## Flotillin-2 (Flot2) in Mus musculus (entries 1 to 225 of 450)

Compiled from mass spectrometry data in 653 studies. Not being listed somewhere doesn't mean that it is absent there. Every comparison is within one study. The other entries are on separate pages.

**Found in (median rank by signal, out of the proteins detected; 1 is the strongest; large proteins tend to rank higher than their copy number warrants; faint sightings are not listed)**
* γδT17 cells [#270 of 6100 (1 study)]
* lens fiber cells [#230 of 2300 (1 study)]
* glomeruli [#500 of 9700 (1 study)]
* blood basophils [#370 of 3700 (1 study)]
* bone marrow neutrophils [#410 of 3700 (4 studies, 240 to 540)]
* thalamus [#550 of 5200 (2 studies, 460 to 640)]
* mesangial cells [#460 of 3500 (1 study)]
* lung neutrophils [#500 of 4000 (2 studies, 380 to 620)]
* podocytes [#610 of 5500 (2 studies, 250 to 970)]
* hepatoma cells [#800 of 8600 (1 study)]
* mixed forebrain culture [#500 of 3300 (1 study)]
* pancreatic cancer cells [#740 of 7100 (1 study)]
* nucleus pulposus [#580 of 4300 (1 study)]
* hippocampal neurons [#780 of 7300 (2 studies, 760 to 800)]
* gonadal white adipocytes [#800 of 7600 (1 study)]
* 3T3-L1 adipocytes [#500 of 3000 (1 study)]
* Hoxb8-derived neutrophils [#620 of 3900 (1 study)]
* kidney glomerulus [#930 of 8800 (1 study)]
* dorsal root ganglion [#890 of 7900 (3 studies, 850 to 1300)]
* ventral tegmental area [#570 of 3200 (1 study)]
* prefrontal cortex [#720 of 5100 (3 studies, 590 to 840)]
* subcutaneous adipose tissue [#820 of 6200 (2 studies, 460 to 1200)]
* gonadal white adipose tissue [#340 of 1000 (1 study)]
* visceral adipose tissue [#910 of 6300 (2 studies, 600 to 1200)]
* hippocampal CA pyramidal cell layer [#730 of 3800 (1 study)]
* brain [#850 of 5100 (43 studies, middle half 740 to 1100)]
* diaphragm [#940 of 6100 (1 study)]
* Th17 cells [#940 of 6000 (1 study)]
* hypothalamus [#880 of 5000 (8 studies, middle half 580 to 1100)]
* MIN6 cells [#950 of 5600 (2 studies, 390 to 1500)]
* thoracic aorta [#1100 of 7900 (1 study)]
* cultured hippocampal neurons [#850 of 4400 (1 study)]
* hippocampus [#820 of 4100 (42 studies, middle half 700 to 1100)]
* sciatic nerve [#1000 of 6400 (5 studies, 750 to 1400)]
* lymph node fibroblastic reticular cells [#680 of 2800 (1 study)]
* suprachiasmatic nucleus [#500 of 1500 (1 study)]
* Y1 cells [#770 of 3400 (1 study)]
* calvarial osteoblasts [#920 of 4800 (1 study)]
* intestinal smooth muscle [#410 of 960 (1 study)]
* medial prefrontal cortex [#650 of 2400 (1 study)]
* dorsal root ganglion macrophages [#580 of 1900 (1 study)]
* gastruloids [#990 of 5000 (1 study)]
* synovial fluid [#620 of 2000 (1 study)]
* aorta [#840 of 3600 (5 studies, 590 to 1600)]
* superior mesenteric artery [#700 of 2400 (1 study)]
* glomerular endothelial cells [#920 of 4000 (1 study)]
* pericytes [#1000 of 5000 (1 study)]
* striatum [#1000 of 5100 (9 studies, middle half 760 to 1100)]
* hepatocytes [#1200 of 7100 (2 studies, 1200 to 1300)]
* cerebral cortex [#1000 of 4800 (14 studies, middle half 600 to 1300)]
* frontal cortex [#970 of 4200 (3 studies, 870 to 1100)]
* aortic root [#750 of 2400 (1 study)]
* lung tumor [#1100 of 5500 (1 study)]
* cortico-hippocampal neurons [#940 of 3800 (1 study)]
* fibroblasts [#1200 of 6400 (2 studies, 710 to 1800)]
* CLU177 cells [#1000 of 4100 (1 study)]
* spinal cord [#900 of 3300 (6 studies, 560 to 2200)]
* pulmonary artery smooth muscle cells [#760 of 2200 (1 study)]
* blood progenitor cells [#1500 of 8300 (1 study)]
* peritoneal mast cells [#1100 of 4700 (1 study)]
* dentate gyrus granule cell layer [#990 of 3700 (1 study)]
* forebrain [#1100 of 4700 (2 studies, 950 to 1300)]
* medial forebrain bundle [#630 of 1500 (1 study)]
* skin fibroblasts [#1200 of 5400 (1 study)]
* heart left ventricle [#880 of 2900 (7 studies, 430 to 1600)]
* muscle [#980 of 3500 (2 studies, 790 to 1200)]
* spinal cord stem cell cultures [#1200 of 4900 (1 study)]
* small mesenteric artery [#550 of 1100 (1 study)]
* KP-1 cells [#1000 of 3600 (1 study)]
* B16-F10 cells [#1500 of 7400 (1 study)]
* splenic red pulp macrophages [#1400 of 6400 (1 study)]
* macrophages [#1300 of 5500 (2 studies, 960 to 1600)]
* cortex [#1000 of 3400 (4 studies, 420 to 2500)]
* lung [#1300 of 5700 (19 studies, middle half 860 to 1600)]
* dentate gyrus [#1100 of 3800 (2 studies, 960 to 1200)]
* brainstem [#1200 of 5000 (2 studies)]
* abscess interface (Mus musculus with Staphylococcus aureus) [#820 of 2200 (1 study)]
* hippocampal slice culture [#740 of 1800 (1 study)]
* cortical thymic epithelial cells [#950 of 2900 (1 study)]
* alveolar type 2 cells [#1100 of 3700 (1 study)]
* bone marrow inflammatory monocytes [#1400 of 6700 (1 study)]
* ventral mesencephalon [#680 of 1500 (1 study)]
* bone marrow [#1200 of 4400 (4 studies, 390 to 1700)]
* lung fibroblasts [#1500 of 7100 (1 study)]
* epididymal white adipose tissue [#1400 of 5500 (4 studies, 810 to 1700)]
* hippocampal graft (Homo sapiens with Mus musculus) [#1600 of 7600 (1 study)]
* spermatocytes [#1600 of 7000 (1 study)]
* caudate putamen [#720 of 1500 (1 study)]
* gonadal adipose tissue [#1500 of 6400 (1 study)]
* aortic arch [#840 of 1900 (2 studies, 480 to 1200)]
* C2C12 myotubes [#1200 of 3700 (4 studies, 710 to 2100)]
* Hepa 1-6 cells [#1500 of 6100 (2 studies, 560 to 2500)]
* primary neurons [#1900 of 9200 (1 study)]
* tenocytes [#1500 of 6200 (1 study)]
* iKras PDAC cells [#1400 of 5100 (1 study)]
* NIH-3T3 cells [#1400 of 4900 (7 studies, 600 to 1500)]
* cardiomyocytes [#840 of 1800 (3 studies, 710 to 890)]
* cecal submucosal edema [#920 of 2100 (1 study)]
* spinal cord macrophages [#1900 of 8400 (1 study)]
* glomerulus [#1300 of 4200 (5 studies, 980 to 1600)]
* tendon [#1100 of 3000 (2 studies, 780 to 1400)]
* bone marrow-derived macrophages [#1600 of 6200 (8 studies, middle half 1400 to 1800)]
* kidney tubules [#1600 of 6100 (2 studies)]
* cerebellum [#1500 of 5500 (9 studies, middle half 1300 to 1800)]
* middle cerebral artery [#690 of 1100 (1 study)]
* heart [#1300 of 4000 (28 studies, middle half 840 to 1700)]
* cortical cultures [#1400 of 4200 (1 study)]
* cortical neurons [#1600 of 5200 (8 studies, middle half 1100 to 1900)]
* subcutaneous white adipose tissue [#1700 of 6100 (3 studies, 1400 to 2100)]
* submandibular gland [#1400 of 3900 (1 study)]
* mast cells [#1800 of 6600 (1 study)]
* motor cortex [#1000 of 2100 (1 study)]
* right ventricle [#1600 of 4900 (3 studies, 1400 to 1800)]
* olfactory bulb [#1500 of 4800 (2 studies, 1200 to 1900)]
* left ventricle [#1600 of 4900 (4 studies, 1300 to 1700)]
* colon epithelium (Mus musculus with Citrobacter rodentium) [#1800 of 6300 (1 study)]
* peritoneal exudate cells [#1600 of 4700 (1 study)]
* sublingual gland [#1400 of 3900 (1 study)]
* lineage-negative bone marrow cells [#1400 of 4000 (1 study)]
* corpus callosum [#1600 of 5100 (2 studies, 830 to 2400)]
* left atrium [#1600 of 5300 (2 studies, 980 to 2300)]
* astrocytes [#1900 of 6800 (2 studies, 1400 to 2400)]
* KPK cells [#1400 of 3700 (1 study)]
* cortical astrocytes [#1800 of 6500 (1 study)]
* embryonic fibroblasts [#1700 of 5300 (24 studies, middle half 1200 to 2000)]
* femur [#1800 of 6200 (1 study)]
* ML-1 cells [#2000 of 7000 (1 study)]
* nucleus accumbens [#970 of 1700 (4 studies, 440 to 2000)]
* kidney abscess (Mus musculus with Staphylococcus aureus) [#1100 of 2100 (1 study)]
* pelvis [#1800 of 6100 (1 study)]
* primary myoblasts [#1700 of 5000 (2 studies, 1600 to 1800)]
* preosteoclasts [#1800 of 5600 (1 study)]
* cardiac outflow tract [#1900 of 6200 (1 study)]
* liver sinusoidal endothelial cells [#2000 of 6500 (1 study)]
* embryo head [#2100 of 7400 (1 study)]
* muscle-tendon junction [#1400 of 3400 (1 study)]
* Hoxb8-derived macrophages [#1800 of 5100 (2 studies, 1400 to 2100)]
* forearm bone [#2000 of 6400 (1 study)]
* MEF cells [#1800 of 5100 (1 study)]
* large intestine [#2100 of 7300 (1 study)]
* blood myeloid cells [#1900 of 6000 (1 study)]
* lens [#1400 of 3100 (2 studies, 910 to 1900)]
* right atrium [#1800 of 5500 (2 studies, 1200 to 2500)]
* mini-oocytes [#1900 of 6000 (1 study)]
* kidney [#1800 of 5200 (21 studies, middle half 1300 to 2300)]
* peritoneal macrophages [#2100 of 6800 (1 study)]
* natural killer cells [#1700 of 4600 (1 study)]
* lung adenocarcinoma cells [#1900 of 5500 (1 study)]
* C2C12 cells [#2000 of 6100 (2 studies, 1500 to 2500)]
* tibialis anterior muscle [#1400 of 3000 (1 study)]
* soleus muscle [#1800 of 4800 (5 studies, 460 to 1900)]
* skeletal muscle [#1600 of 3700 (11 studies, middle half 1300 to 2200)]
* bone marrow-derived dendritic cells (Mus musculus with Murine coronavirus) [#1300 of 2600 (1 study)]
* skeletal muscle fibers [#1100 of 1800 (1 study)]
* colon (Mus musculus with Citrobacter rodentium) [#1800 of 4700 (1 study)]
* bone marrow monocytes [#1700 of 4100 (1 study)]
* paw skin [#2200 of 6900 (2 studies, 1600 to 2900)]
* GT1-7 cells [#1600 of 3700 (1 study)]
* AML cells [#2000 of 5600 (1 study)]
* kidney cortex [#1200 of 1800 (1 study)]
* liver [#2000 of 5200 (69 studies, middle half 1700 to 2500)]
* forepaw [#1600 of 3500 (1 study)]
* LLC cells [#2100 of 5500 (1 study)]
* adipose tissue [#2300 of 6500 (1 study)]
* calvaria [#1900 of 4600 (1 study)]
* pancreatic cancer organoids [#2000 of 5100 (1 study)]
* gastrocnemius muscle [#2000 of 4700 (2 studies, 1700 to 2200)]
* liver endothelial cells [#1800 of 4100 (1 study)]
* colon [#1800 of 3900 (9 studies, middle half 1600 to 2100)]
* spleen [#2500 of 7000 (10 studies, middle half 1900 to 3300)]
* embryonic cerebral cortex [#2300 of 6200 (2 studies, 2100 to 2400)]
* J774A.1 cells [#2300 of 5900 (1 study)]
* AML12 cells [#1900 of 4100 (3 studies, 1700 to 2000)]
* thymus [#2600 of 7900 (2 studies, 2500 to 2800)]
* naive CD4+ T cells [#1900 of 4200 (2 studies, 1100 to 2800)]
* liver-recruited macrophages [#2100 of 4600 (1 study)]
* neural retina [#2400 of 6200 (2 studies, 2100 to 2700)]
* pancreas [#2600 of 7400 (2 studies, 2300 to 2900)]
* brown adipose tissue [#2100 of 4700 (8 studies, middle half 1800 to 2200)]
* granulosa cells [#1700 of 3200 (1 study)]
* reprogrammed hepatocytes [#1900 of 3800 (1 study)]
* head [#2300 of 5800 (1 study)]
* skin [#1600 of 2700 (3 studies, 1400 to 3400)]
* cardiac endothelial cells [#1400 of 2100 (1 study)]
* prostate [#1700 of 3100 (2 studies, 1600 to 1800)]
* small intestine [#2400 of 6000 (2 studies, 2200 to 2700)]
* muscle stem cells [#2400 of 5900 (2 studies, 1300 to 3600)]
* reticulocytes [#1600 of 2700 (1 study)]
* spinal cord neural stem cells [#2300 of 5400 (1 study)]
* MH22a cells [#2500 of 6300 (1 study)]
* intestinal epithelial cells [#2700 of 7300 (1 study)]
* Neuro-2a cells [#2800 of 7200 (2 studies, 2400 to 3100)]
* bone marrow-derived dendritic cells [#1700 of 2900 (2 studies, 1300 to 2200)]
* sperm [#2200 of 4600 (2 studies, 1300 to 3100)]
* circle of Willis [#2100 of 4000 (1 study)]
* CGR8 cells [#2600 of 6000 (1 study)]
* spermatogonia [#2600 of 5900 (2 studies, 2400 to 2700)]
* cortical cultures (Mus musculus with Human alphaherpesvirus 1) [#2200 of 4100 (1 study)]
* small cell lung cancer cells [#2600 of 5700 (1 study)]
* quadriceps muscle [#2200 of 4200 (2 studies, 2100 to 2400)]
* ovary [#2900 of 6900 (2 studies, 1700 to 4000)]
* full-grown oocytes [#2200 of 4200 (1 study)]
* CD4+ T cells [#2900 of 7100 (5 studies, 1500 to 3400)]
* pancreatic islets [#2900 of 7200 (4 studies, 1800 to 3800)]
* cortical neurons (Mus musculus with West Nile virus) [#2400 of 4800 (1 study)]
* mIMCD-3 cells [#2500 of 5100 (2 studies, 2100 to 2900)]
* embryo [#2600 of 5700 (1 study)]
* preMegE bone marrow progenitors [#2300 of 4200 (1 study)]
* B16 cells [#2600 of 5600 (1 study)]
* Pfa1 cells [#2300 of 4100 (1 study)]
* lymph node T cells [#3000 of 7000 (1 study)]
* stomach [#3200 of 7700 (3 studies, 2000 to 3900)]
* cultured microglia [#3100 of 7000 (1 study)]
* cytotoxic T cells [#3000 of 6700 (4 studies, 2600 to 3300)]
* midbrain [#2700 of 5100 (1 study)]
* Th2 cells [#3200 of 7200 (2 studies, 2800 to 3600)]
* fetal liver HSPCs [#2300 of 3800 (1 study)]
* NCU10K cells [#2300 of 3600 (1 study)]
* T-cell blasts [#2400 of 4100 (1 study)]
* colon epithelial cells [#2900 of 5800 (4 studies, 2100 to 3200)]
* preCFU-E bone marrow progenitors [#2500 of 4400 (1 study)]
* blastocyst [#2500 of 4400 (3 studies, 2200 to 3300)]
* oocytes [#2300 of 3800 (4 studies, 1300 to 3700)]
* B cells [#3200 of 6800 (2 studies, 2700 to 3700)]
* pluripotent stem cells [#3300 of 7000 (1 study)]